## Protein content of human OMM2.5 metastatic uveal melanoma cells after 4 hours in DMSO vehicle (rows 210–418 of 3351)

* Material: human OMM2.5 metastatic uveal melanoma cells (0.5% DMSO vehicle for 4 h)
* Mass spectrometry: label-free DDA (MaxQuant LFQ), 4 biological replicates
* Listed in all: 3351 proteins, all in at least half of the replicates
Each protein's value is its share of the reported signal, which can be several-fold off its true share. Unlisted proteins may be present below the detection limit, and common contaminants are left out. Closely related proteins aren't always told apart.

Large ribosomal subunit protein eL15 (RPL15) [P61313]: 0.091%; Transcription intermediary factor 1-beta (TRIM28) [Q13263]: 0.091%; Microtubule-associated protein RP/EB family member 1 (MAPRE1) [Q15691]: 0.091%; Large ribosomal subunit protein eL24 (RPL24) [P83731]: 0.091%; Far upstream element-binding protein 2 (KHSRP) [Q92945]: 0.09%; Aconitate hydratase, mitochondrial (ACO2) [Q99798]: 0.09%; Large ribosomal subunit protein uL24 (RPL26) [P61254]: 0.09%; Transaldolase (TALDO1) [P37837]: 0.09%; Prohibitin 1 (PHB1) [P35232]: 0.088%; Splicing factor, proline- and glutamine-rich (SFPQ) [P23246]: 0.088%; Carbonyl reductase [NADPH] 1 (CBR1) [P16152]: 0.087%; Transitional endoplasmic reticulum ATPase (VCP) [P55072]: 0.087%; Ubiquitin-conjugating enzyme E2 N (UBE2N) [P61088]: 0.087%; Matrin-3 (MATR3) [P43243]: 0.087%; ATP synthase F(1) complex subunit delta, mitochondrial (ATP5F1D) [P30049]: 0.086%; Large ribosomal subunit protein eL18 (RPL18) [Q07020]: 0.086%; Serine/arginine-rich splicing factor 1 (SRSF1) [Q07955]: 0.086%; 40S ribosomal protein S15a (RPS15A) [I3L246]: 0.086%; X-ray repair cross-complementing protein 6 (XRCC6) [P12956]: 0.085%; Sodium/potassium-transporting ATPase subunit alpha-1 (ATP1A1) [P05023]: 0.084%; B-cell receptor-associated protein 31 (BCAP31) [P51572]: 0.083%.
Heterogeneous nuclear ribonucleoprotein D-like (HNRNPDL) [O14979]: 0.083%; Moesin (MSN) [P26038]: 0.083%; Acidic leucine-rich nuclear phosphoprotein 32 family member B (ANP32B) [Q92688]: 0.082%; Proteasome subunit alpha type-5 (PSMA5) [P28066]: 0.082%; Adenosine 5'-monophosphoramidase HINT1 (HINT1) [P49773]: 0.082%; Small ribosomal subunit protein uS4 (RPS9) [P46781]: 0.081%; Peroxiredoxin-6 (PRDX6) [P30041]: 0.08%; Transgelin-2 (TAGLN2) [P37802]: 0.08%; Microtubule-associated protein 4 (MAP4) [P27816]: 0.08%; Clathrin heavy chain 1 (CLTC) [Q00610]: 0.079%; T-complex protein 1 subunit beta (CCT2) [P78371]: 0.079%; Lamin-B1 (LMNB1) [P20700]: 0.079%; Chromobox protein homolog 3 (CBX3) [Q13185]: 0.079%; Farnesyl pyrophosphate synthase (FDPS) [P14324]: 0.079%; Eukaryotic translation initiation factor 3 subunit C (EIF3C/EIF3CL) [Q99613]: 0.078%; Core histone macro-H2A.1 (MACROH2A1) [O75367]: 0.078%; X-ray repair cross-complementing protein 5 (XRCC5) [P13010]: 0.077%; Interleukin enhancer-binding factor 3 (ILF3) [Q12906]: 0.077%; Rab GDP dissociation inhibitor beta (GDI2) [P50395]: 0.077%; RNA-binding protein 3 (RBM3) [P98179]: 0.076%; Tryptophan--tRNA ligase, cytoplasmic (WARS1) [P23381]: 0.076%.
Heterogeneous nuclear ribonucleoprotein M (HNRNPM) [P52272]: 0.076%; Staphylococcal nuclease domain-containing protein 1 (SND1) [Q7KZF4]: 0.076%; Non-selective voltage-gated ion channel VDAC2 (VDAC2) [P45880]: 0.075%; Adenosylhomocysteinase (AHCY) [P23526]: 0.075%; Heterogeneous nuclear ribonucleoprotein L (HNRNPL) [P14866]: 0.075%; Transmembrane glycoprotein NMB (GPNMB) [Q14956]: 0.074%; Voltage-gated monoatomic cation channel TMEM109 (TMEM109) [Q9BVC6]: 0.074%; Methionine--tRNA ligase, cytoplasmic (MARS1) [P56192]: 0.074%; Large ribosomal subunit protein eL22 (RPL22) [P35268]: 0.074%; Trifunctional enzyme subunit alpha, mitochondrial (HADHA) [P40939]: 0.074%; Heterogeneous nuclear ribonucleoprotein A3 (HNRNPA3) [P51991]: 0.073%; Small ribosomal subunit protein uS13 (RPS18) [P62269]: 0.073%; Tropomyosin alpha-4 chain (TPM4) [P67936]: 0.072%; Serine/threonine-protein phosphatase 2A 65 kDa regulatory subunit A alpha isoform (PPP2R1A) [P30153]: 0.072%; Serine/arginine-rich splicing factor 2 (SRSF2) [Q01130]: 0.072%; 26S proteasome regulatory subunit 7 (PSMC2) [P35998]: 0.072%; Coronin-1C (CORO1C) [Q9ULV4]: 0.071%; Alpha-actinin-4 (ACTN4) [O43707]: 0.071%; Pescadillo homolog (PES1) [O00541]: 0.071%; NAD(P) transhydrogenase, mitochondrial (NNT) [Q13423]: 0.071%; Elongation factor 1-beta (EEF1B2) [P24534]: 0.071%.
Pre-mRNA-processing factor 19 (PRPF19) [Q9UMS4]: 0.071%; Prohibitin-2 (PHB2) [Q99623]: 0.07%; Large ribosomal subunit protein uL13 (RPL13A) [P40429]: 0.07%; Trifunctional enzyme subunit beta, mitochondrial (HADHB) [P55084]: 0.07%; Neutral amino acid transporter A (SLC1A4) [P43007]: 0.069%; Large ribosomal subunit protein uL2 (RPL8) [P62917]: 0.069%; Spermine synthase (SMS) [P52788]: 0.069%; Acid ceramidase (ASAH1) [Q13510]: 0.068%; Acetyl-CoA acetyltransferase, mitochondrial (ACAT1) [P24752]: 0.068%; Nucleosome assembly protein 1-like 4 (NAP1L4) [Q99733]: 0.068%; Plexin-A1 (PLXNA1) [Q9UIW2]: 0.068%; Elongin-C (ELOC) [Q15369]: 0.068%; Protein FAM98B (FAM98B) [Q52LJ0]: 0.068%; Nuclear migration protein nudC (NUDC) [Q9Y266]: 0.067%; Small ribosomal subunit protein uS12 (RPS23) [P62266]: 0.067%; Acyl-CoA-binding protein (DBI) [P07108]: 0.067%; Heterogeneous nuclear ribonucleoprotein Q (SYNCRIP) [O60506]: 0.066%; Small ribosomal subunit protein eS28 (RPS28) [P62857]: 0.066%; Eukaryotic translation initiation factor 3 subunit I (EIF3I) [Q13347]: 0.066%; Proteasome subunit alpha type-7 (PSMA7) [O14818]: 0.066%; Inosine-5'-monophosphate dehydrogenase 2 (IMPDH2) [P12268]: 0.066%.
Destrin (DSTN) [P60981]: 0.066%; Cytochrome c oxidase subunit 4 isoform 1, mitochondrial (COX4I1) [P13073]: 0.065%; Alpha-actinin-1 (ACTN1) [P12814]: 0.065%; Small ribosomal subunit protein eS6 (RPS6) [P62753]: 0.065%; Single-stranded DNA-binding protein, mitochondrial (SSBP1) [Q04837]: 0.065%; Histone H2A.V (H2AZ2/H2AZ1) [Q71UI9]: 0.065%; F-actin-capping protein subunit beta (CAPZB) [P47756]: 0.065%; Small ribosomal subunit protein eS26 (RPS26/RPS26P11) [P62854]: 0.065%; FACT complex subunit SPT16 (SUPT16H) [Q9Y5B9]: 0.065%; T-complex protein 1 subunit epsilon (CCT5) [P48643]: 0.064%; Small ribosomal subunit protein uS7 (RPS5) [P46782]: 0.064%; ATP synthase peripheral stalk subunit d, mitochondrial (ATP5PD) [O75947]: 0.064%; Histone H2A type 2-B (H2AC21) [Q8IUE6]: 0.064%; Elongation factor Tu, mitochondrial (TUFM) [P49411]: 0.064%; Peroxiredoxin-4 (PRDX4) [Q13162]: 0.064%; Proteasome activator complex subunit 3 (PSME3) [P61289]: 0.064%; Transcription elongation factor A protein 1 (TCEA1) [P23193]: 0.063%; Septin-7 (SEPTIN7) [Q16181]: 0.063%; Heat shock 70 kDa protein 4 (HSPA4) [P34932]: 0.063%; Large ribosomal subunit protein bL12m (MRPL12) [P52815]: 0.062%; High mobility group protein HMG-I/HMG-Y (HMGA1) [P17096]: 0.062%.
Polypyrimidine tract-binding protein 1 (PTBP1) [P26599]: 0.062%; Dolichyl-diphosphooligosaccharide--protein glycosyltransferase subunit 1 (RPN1) [P04843]: 0.062%; Poly(rC)-binding protein 2 (PCBP2) [Q15366]: 0.062%; Ubiquitin-like modifier-activating enzyme 1 (UBA1) [P22314]: 0.062%; Protein FAM162A (FAM162A) [Q96A26]: 0.062%; Cytochrome c oxidase subunit 2 (MT-CO2) [P00403]: 0.061%; C-1-tetrahydrofolate synthase, cytoplasmic (MTHFD1) [P11586]: 0.061%; Small ribosomal subunit protein uS9 (RPS16) [P62249]: 0.061%; Ras-related protein Rap-1b (RAP1B/RAP1BL) [P61224]: 0.061%; ATP synthase peripheral stalk subunit OSCP, mitochondrial (ATP5PO) [P48047]: 0.061%; Cyclin-dependent kinase 2 (CDK2) [P24941]: 0.061%; BolA-like protein 2 (BOLA2) [Q9H3K6]: 0.06%; RNA-binding protein 8A (RBM8A) [Q9Y5S9]: 0.06%; Myosin-10 (MYH10) [P35580]: 0.06%; 26S proteasome non-ATPase regulatory subunit 2 (PSMD2) [Q13200]: 0.06%; Ubiquitin-conjugating enzyme E2 L3 (UBE2L3/UBE2L5) [P68036]: 0.06%; Transmembrane emp24 domain-containing protein 10 (TMED10) [P49755]: 0.06%; Bifunctional phosphoribosylaminoimidazole carboxylase/phosphoribosylaminoimidazole succinocarboxamide synthetase (PAICS) [P22234]: 0.06%; Small ribosomal subunit protein eS17 (RPS17) [P08708]: 0.059%; Sodium/potassium-transporting ATPase subunit beta-3 (ATP1B3) [P54709]: 0.059%; T-complex protein 1 subunit zeta (CCT6A) [P40227]: 0.058%.
Spectrin alpha chain, non-erythrocytic 1 (SPTAN1) [Q13813]: 0.058%; N-acylglucosamine 2-epimerase (RENBP) [P51606]: 0.058%; Annexin A1 (ANXA1) [P04083]: 0.058%; Clathrin light chain A (CLTA) [P09496]: 0.057%; F-actin-capping protein subunit alpha-1 (CAPZA1) [P52907]: 0.057%; Proteasome subunit beta type-2 (PSMB2) [P49721]: 0.057%; Lamina-associated polypeptide 2, isoform alpha (TMPO) [P42166]: 0.057%; Cytoskeleton-associated protein 4 (CKAP4) [Q07065]: 0.057%; Eukaryotic translation initiation factor 2 subunit 2 (EIF2S2) [P20042]: 0.057%; Protein CutA (CUTA) [O60888]: 0.057%; Costars family protein ABRACL (ABRACL) [Q9P1F3]: 0.056%; Cytochrome c oxidase subunit 5A, mitochondrial (COX5A) [P20674]: 0.056%; Large ribosomal subunit protein uL22 (RPL17) [P18621]: 0.055%; DNA replication licensing factor MCM5 (MCM5) [P33992]: 0.055%; Ras-related protein Rab-11B (RAB11B/RAB11A) [Q15907]: 0.055%; Splicing factor U2AF 65 kDa subunit (U2AF2) [P26368]: 0.055%; Dihydropyrimidinase-related protein 2 (DPYSL2) [Q16555]: 0.055%; 14-3-3 protein gamma (YWHAG) [P61981]: 0.055%; Adipocyte plasma membrane-associated protein (APMAP) [Q9HDC9]: 0.055%; Transmembrane emp24 domain-containing protein 9 (TMED9) [Q9BVK6]: 0.055%; Small ribosomal subunit protein uS11 (RPS14) [P62263]: 0.055%.
Large ribosomal subunit protein eL34 (RPL34) [P49207]: 0.055%; SERPINE1 mRNA-binding protein 1 (SERBP1) [Q8NC51]: 0.055%; Aldehyde dehydrogenase X, mitochondrial (ALDH1B1) [P30837]: 0.054%; NEDD8-conjugating enzyme Ubc12 (UBE2M) [P61081]: 0.054%; Heterogeneous nuclear ribonucleoprotein R (HNRNPR) [O43390]: 0.054%; Serine hydroxymethyltransferase, mitochondrial (SHMT2) [P34897]: 0.054%; Cytochrome c oxidase subunit 7A2, mitochondrial (COX7A2) [P14406]: 0.054%; THO complex subunit 4 (ALYREF) [Q86V81]: 0.054%; Eukaryotic translation initiation factor 2 subunit 1 (EIF2S1) [P05198]: 0.054%; Src substrate cortactin (CTTN) [Q14247]: 0.054%; Isocitrate dehydrogenase [NADP], mitochondrial (IDH2) [P48735]: 0.053%; Gelsolin (GSN) [P06396]: 0.053%; Cathepsin Z (CTSZ) [Q9UBR2]: 0.053%; Actin-related protein 2/3 complex subunit 1B (ARPC1B) [O15143]: 0.053%; RNA-binding protein FUS (FUS) [P35637]: 0.053%; Dihydrolipoyl dehydrogenase, mitochondrial (DLD) [P09622]: 0.052%; Serine/arginine-rich splicing factor 3 (SRSF3) [P84103]: 0.052%; Reticulocalbin-1 (RCN1) [Q15293]: 0.052%; Threonine--tRNA ligase 1, cytoplasmic (TARS1) [P26639]: 0.052%; Amino acid transporter heavy chain SLC3A2 (SLC3A2) [P08195]: 0.052%; Chloride intracellular channel protein 4 (CLIC4) [Q9Y696]: 0.052%.
Glucose-6-phosphate isomerase (GPI) [P06744]: 0.052%; CD44 antigen (CD44) [P16070]: 0.052%; NADH-cytochrome b5 reductase 3 (CYB5R3) [P00387]: 0.051%; Pirin (PIR) [O00625]: 0.051%; Eukaryotic translation initiation factor 2 subunit 3 (EIF2S3/EIF2S3B) [P41091]: 0.051%; T-complex protein 1 subunit eta (CCT7) [Q99832]: 0.051%; Coatomer subunit gamma-1 (COPG1) [Q9Y678]: 0.051%; Probable ATP-dependent RNA helicase DDX17 (DDX17) [Q92841]: 0.051%; Replication protein A 14 kDa subunit (RPA3) [P35244]: 0.051%; Protein S100-A13 (S100A13) [Q99584]: 0.05%; Proteasome subunit alpha type-6 (PSMA6) [P60900]: 0.05%; Protein CDV3 homolog (CDV3) [Q9UKY7]: 0.05%; MICOS complex subunit MIC60 (IMMT) [Q16891]: 0.05%; ADP-ribosylation factor 4 (ARF4) [P18085]: 0.05%; Cell division control protein 42 homolog (CDC42) [P60953]: 0.05%; Apoptosis-inducing factor 1, mitochondrial (AIFM1) [O95831]: 0.05%; Isocitrate dehydrogenase [NADP] cytoplasmic (IDH1) [O75874]: 0.05%; Eukaryotic translation initiation factor 3 subunit A (EIF3A) [Q14152]: 0.05%; RNA-splicing ligase RtcB homolog (RTCB) [Q9Y3I0]: 0.05%; Nicotinamide phosphoribosyltransferase (NAMPT) [P43490]: 0.05%; Cytosolic acyl coenzyme A thioester hydrolase (ACOT7) [O00154]: 0.05%.
Transforming protein RhoA (RHOA) [P61586]: 0.05%; Tubulin alpha-1C chain (TUBA1C) [Q9BQE3]: 0.049%; LIM and SH3 domain protein 1 (LASP1) [Q14847]: 0.049%; Mitochondrial import inner membrane translocase subunit Tim13 (TIMM13) [Q9Y5L4]: 0.049%; Hsp90 co-chaperone Cdc37 (CDC37) [Q16543]: 0.049%; RNA-binding motif protein, X chromosome (RBMX) [P38159]: 0.049%; Large ribosomal subunit protein eL20 (RPL18A) [Q02543]: 0.048%; Tripeptidyl-peptidase 1 (TPP1) [O14773]: 0.048%; Myotrophin (MTPN) [P58546]: 0.048%; DNA repair nuclease/redox regulator APEX1 (APEX1) [P27695]: 0.048%; Lysosome-associated membrane glycoprotein 1 (LAMP1) [P11279]: 0.048%; Lysosome-associated membrane glycoprotein 2 (LAMP2) [P13473]: 0.048%; Large ribosomal subunit protein eL28 (RPL28) [P46779]: 0.048%; Non-POU domain-containing octamer-binding protein (NONO) [Q15233]: 0.048%; Beta-hexosaminidase subunit beta (HEXB) [P07686]: 0.048%; Leucine-rich PPR motif-containing protein, mitochondrial (LRPPRC) [P42704]: 0.047%; Parathymosin (PTMS) [P20962]: 0.047%; ATP-dependent RNA helicase DDX1 (DDX1) [Q92499]: 0.047%; Structural maintenance of chromosomes protein 1A (SMC1A) [Q14683]: 0.047%; Large ribosomal subunit protein eL14 (RPL14) [P50914]: 0.047%.